**CHLRE_05g232150v5 (Glutamate dehydrogenase) in Chlamydomonas reinhardtii**

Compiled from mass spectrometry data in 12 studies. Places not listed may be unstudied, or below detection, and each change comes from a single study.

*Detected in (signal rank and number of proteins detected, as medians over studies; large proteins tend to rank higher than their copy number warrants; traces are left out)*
- cultured cells — #780 of 2600 (11 studies, middle half 520 to 1100)

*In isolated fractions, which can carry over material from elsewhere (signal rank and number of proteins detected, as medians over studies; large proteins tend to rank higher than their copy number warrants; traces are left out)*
- cultured cells, membranes — #440 of 1800 (1 study)

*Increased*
- very low CO2 (24 h) vs high CO2, in wild type, in Chlamydomonas reinhardtii CC-4349 cells grown photoautotrophically: 2.5× (n=6)
- very low CO2 (24 h) vs high CO2, in CP12 deletion mutant, in Chlamydomonas reinhardtii CC-4349 cells grown photoautotrophically: 1.7× (n=6)